CAV2 (Caveolin-2), Bos taurus [Q66WT7]

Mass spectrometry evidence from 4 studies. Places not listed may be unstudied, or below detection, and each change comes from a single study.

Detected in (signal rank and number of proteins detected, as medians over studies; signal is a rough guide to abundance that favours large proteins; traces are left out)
  myoblasts — no. 1700 of 4800 (1 study)
  testis — no. 2300 of 4400 (1 study)

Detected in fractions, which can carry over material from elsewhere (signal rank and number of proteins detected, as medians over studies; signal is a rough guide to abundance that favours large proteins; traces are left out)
  heart, mitochondria — no. 550 of 3500 (1 study)
  rod outer segments, membranes — no. 740 of 2900 (1 study)

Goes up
  conventional differentiation medium vs undifferentiated myoblasts in myoblast medium — primary bovine myoblast lines derived from skeletal muscle and expanded in culture — 1.5× (n=2)